C7A10.830 – Alpha/beta-Hydrolases superfamily protein in Arabidopsis thaliana [O23227]

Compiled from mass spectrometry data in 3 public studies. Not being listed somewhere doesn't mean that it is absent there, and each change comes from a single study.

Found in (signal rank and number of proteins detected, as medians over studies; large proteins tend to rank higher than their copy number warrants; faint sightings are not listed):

  whole plant — #3200 of 10000 (1 study)
  seed — #2800 of 7800 (1 study)

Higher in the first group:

  Cvi-0 vs Col-0, imbibed seeds, monosomal fraction — seeds of Arabidopsis thaliana accession Cvi-0 vs seeds of Arabidopsis thaliana accession Col-0 — 4.4× (n=3)